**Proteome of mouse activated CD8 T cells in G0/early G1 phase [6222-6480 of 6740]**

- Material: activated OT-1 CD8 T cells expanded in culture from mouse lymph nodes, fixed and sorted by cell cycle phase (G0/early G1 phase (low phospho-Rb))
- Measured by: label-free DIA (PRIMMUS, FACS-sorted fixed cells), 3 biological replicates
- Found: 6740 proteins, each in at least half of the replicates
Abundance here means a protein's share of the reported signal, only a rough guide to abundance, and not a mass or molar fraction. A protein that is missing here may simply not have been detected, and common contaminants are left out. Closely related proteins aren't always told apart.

Gene,Amount (ppm),Seen in
Gpam,3.5,3/3
Nadk2,3.5,3/3
Rnf10,3.5,3/3
Ripk2,3.5,3/3
Rttn,3.5,3/3
Brca2,3.5,3/3
Pak1,3.5,2/3
Fam117b,3.5,3/3
Rbbp9,3.5,3/3
Lax1,3.5,3/3
Plpp6,3.5,3/3
Dmac2,3.5,2/3
Prepl,3.5,2/3
Foxp4,3.4,3/3
Zc3h12a,3.4,3/3
Ino80d,3.4,3/3
Ndel1,3.4,2/3
Med31,3.4,3/3
Kat5,3.4,3/3
Hmbox1,3.4,2/3
Rmi1,3.4,3/3
Ttk,3.4,3/3
Pars2,3.4,3/3
Camsap1,3.4,3/3
Mfap3,3.4,3/3
Q91WD4,3.4,3/3
Sap30,3.4,3/3
Tcf7l2,3.4,3/3
Pign,3.4,3/3
H2-Q8,3.4,3/3
Nabp2,3.4,3/3
Mtfr1,3.4,3/3
Emilin2,3.4,3/3
Vgll4,3.4,2/3
Pi4k2b,3.4,3/3
B4galt5,3.4,3/3
Rpusd3,3.4,3/3
Znf652,3.4,3/3
Alkbh8,3.4,3/3
Gtpbp10,3.4,2/3
Ap5m1,3.4,3/3
Togaram1,3.4,2/3
Chd5,3.4,3/3
Vps8,3.4,3/3
Irak1,3.3,3/3
Pdss2,3.3,3/3
Trub2,3.3,3/3
Slc25a30,3.3,3/3
Gbp4,3.3,3/3
Lats1,3.3,3/3
Rdh13,3.3,3/3
Znrf2,3.3,3/3
Urm1,3.3,3/3
Gan,3.3,3/3
Camlg,3.3,3/3
Pex39,3.3,2/3
Zbtb8a,3.3,3/3
Kifap3,3.3,3/3
Trpc4ap,3.3,3/3
Ikzf4,3.3,3/3
Micu1,3.3,3/3
Dock9,3.3,3/3
Arhgap10,3.3,3/3
Aktip,3.3,3/3
Arid3a,3.3,3/3
Dcaf10,3.3,3/3
Mtrr,3.3,3/3
Ndor1,3.3,3/3
Tm7sf3,3.2,3/3
Snx4,3.2,2/3
Eef2k,3.2,3/3
Hddc2,3.2,2/3
Col4a2,3.2,3/3
Tsc1,3.2,3/3
Rnf216,3.2,2/3
Rnf170,3.2,3/3
Rab12,3.2,3/3
Ccsap,3.2,3/3
Osbpl1a,3.2,2/3
Kdm5d,3.2,3/3
Chd6,3.2,3/3
Nkiras2,3.2,3/3
Mast2,3.2,3/3
Plekhm1,3.2,3/3
Usp42,3.2,3/3
Cdk5rap1,3.1,3/3
Pias2,3.1,3/3
Grpel2,3.1,3/3
Mettl4,3.1,3/3
Septin10,3.1,3/3
Gatc,3.1,3/3
Rnf26,3.1,3/3
Abcg1,3.1,3/3
Pard6b,3.1,2/3
Tet2,3.1,3/3
Dtl,3.1,3/3
Tpcn1,3.1,3/3
Tasor2,3.1,3/3
Sapcd2,3.1,3/3
Chfr,3.1,3/3
Ncoa1,3.1,3/3
Hmg20b,3.1,3/3
Wdr24,3.1,3/3
Txnl4b,3,2/3
Fbxo11,3,2/3
Guf1,3,2/3
Itprid2,3,3/3
Alg1,3,3/3
Stk16,3,3/3
Cnpy4,3,3/3
Kmt2c,3,3/3
Usp11,3,3/3
Irf8,3,3/3
Ofd1,3,3/3
Patz1,3,3/3
Clk4,3,3/3
Tpk1,3,2/3
Rab29,3,2/3
Ganc,3,3/3
Mlxip,3,3/3
Fmo5,3,3/3
Cenpp,3,3/3
Lztr1,3,3/3
Tsc22d3,3,3/3
Zc3h12d,3,3/3
Szt2,3,3/3
Znf330,3,3/3
Fam204a,3,3/3
Rab28,3,3/3
Ccdc91,3,2/3
Gid4,3,3/3
Smpdl3a,3,3/3
Capn15,3,3/3
Cuedc2,2.9,3/3
Peds1,2.9,3/3
Pyroxd1,2.9,3/3
Snapc2,2.9,2/3
Phf19,2.9,3/3
Phlda3,2.9,3/3
Pprc1,2.9,3/3
Mto1,2.9,3/3
R3hdm2,2.9,3/3
Pcgf5,2.9,3/3
Fan1,2.9,3/3
Csad,2.9,3/3
Msl3,2.9,3/3
Ero1b,2.9,3/3
Hacd2,2.8,3/3
Alg14,2.8,3/3
Tgoln1,2.8,3/3
Braf,2.8,3/3
Slc25a46,2.8,3/3
Trim36,2.8,3/3
Slc25a16,2.8,2/3
Cd160,2.8,3/3
Brwd3,2.8,2/3
Knl1,2.8,2/3
Rere,2.8,2/3
Mindy1,2.8,3/3
Idua,2.8,3/3
Cep350,2.8,3/3
Zbtb45,2.8,2/3
Ulk1,2.8,3/3
Mon1b,2.8,3/3
Lrif1,2.8,3/3
Plbd2,2.8,2/3
Habp4,2.8,3/3
Zfyve27,2.7,3/3
Arhgap21,2.7,3/3
Cfap298,2.7,3/3
Ferry3,2.7,3/3
Fundc1,2.7,3/3
Ankrd27,2.7,3/3
Nrp1,2.7,3/3
R3hdm4,2.7,2/3
Ccnt2,2.7,3/3
B1ARW8,2.7,2/3
Zbtb33,2.7,3/3
Arhgap31,2.7,3/3
Rexo1,2.7,3/3
Depdc5,2.7,3/3
Tmtc3,2.7,2/3
Rbfa,2.7,2/3
Poll,2.6,3/3
Gstcd,2.6,3/3
Hps1,2.6,3/3
Bod1,2.6,3/3
Tab3,2.6,3/3
Mnt,2.6,3/3
Eif2ak4,2.6,3/3
Bach2,2.6,3/3
Paip2b,2.6,2/3
Snrnp48,2.6,2/3
Dclk2,2.6,3/3
Sidt1,2.6,3/3
Lef1,2.6,3/3
Mcm10,2.6,3/3
Unc5b,2.6,3/3
Mapk11,2.6,3/3
Mllt10,2.6,3/3
Csnk1e,2.6,3/3
Rara,2.6,3/3
Arhgef12,2.6,2/3
Flywch1,2.5,3/3
Fam234a,2.5,3/3
Mgst3,2.5,3/3
Skt,2.5,2/3
Ptgfrn,2.5,3/3
Sik1,2.5,3/3
Dnajb2,2.5,3/3
Kmt5c,2.5,3/3
Fbxo46,2.5,3/3
Btbd9,2.5,3/3
Txnrd3,2.5,3/3
Tysnd1,2.5,3/3
Cpeb4,2.5,3/3
Cinp,2.5,3/3
Aff1,2.5,3/3
Hivep2,2.5,3/3
Fbxo21,2.5,3/3
Kat14,2.5,3/3
Axin1,2.5,3/3
Gpr108,2.5,2/3
Znf385a,2.5,3/3
Blvrb,2.5,3/3
Trpm7,2.5,3/3
Pkp4,2.4,3/3
Gabpb1,2.4,3/3
Znf787,2.4,3/3
Celsr3,2.4,2/3
Setdb2,2.4,3/3
Batf3,2.4,3/3
Ccdc85c,2.4,3/3
Wdr90,2.4,3/3
Gtf3c6,2.4,2/3
Wrn,2.4,3/3
Serpina3g/Serpina3f,2.4,3/3
Snapc5,2.4,2/3
Txndc16,2.4,3/3
Sult2b1,2.4,3/3
Dip2a,2.4,3/3
Cenpx,2.4,2/3
Slc30a6,2.4,2/3
Ocrl,2.3,2/3
Thap4,2.3,3/3
Dennd1a,2.3,3/3
Pced1b,2.3,3/3
Wdr47,2.3,3/3
Q99KU6,2.3,2/3
Trmt44,2.3,3/3
Cep68,2.3,3/3
Klhl11,2.3,3/3
Maf1,2.3,3/3
Poc5,2.3,3/3
Dhps,2.3,3/3
Mrs2,2.3,3/3
Zranb3,2.3,3/3
Rai14,2.3,3/3
Vezt,2.3,3/3